## Telaprevir versus untreated Mycobacterium tuberculosis: cell pellet proteome

Mycobacterium tuberculosis (strain HKBS1) cultures were exposed to telaprevir or left untreated, and cell pellets were compared by label-free LC-MS/MS. Telaprevir is a peptidomimetic inhibitor of the hepatitis C virus NS3/4A serine protease, tested here for effects on the bacterium.

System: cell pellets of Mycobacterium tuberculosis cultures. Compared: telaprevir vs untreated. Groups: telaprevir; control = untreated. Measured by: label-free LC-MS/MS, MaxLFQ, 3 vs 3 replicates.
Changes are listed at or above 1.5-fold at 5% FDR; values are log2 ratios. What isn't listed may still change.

Of 1866 proteins compared, 5 were higher and none lower in “telaprevir” than in “control”.

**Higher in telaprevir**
mbtD (Polyketide synthetase MbtD (polyketide synthase)): +1.7; mbtI (Salicylate synthase): +1.7; mbtE (Peptide synthetase MbtE (peptide synthase)): +1.7; mbtF (Peptide synthetase MbtF (peptide synthase)): +1.5; mbtB (Phenyloxazoline synthase MbtB): +1.4.

Every protein that rises belongs to the mycobactin biosynthesis cluster (MbtB, MbtD, MbtE, MbtF, MbtI). This cluster is normally derepressed when iron is scarce, so the pattern resembles an iron-limitation response.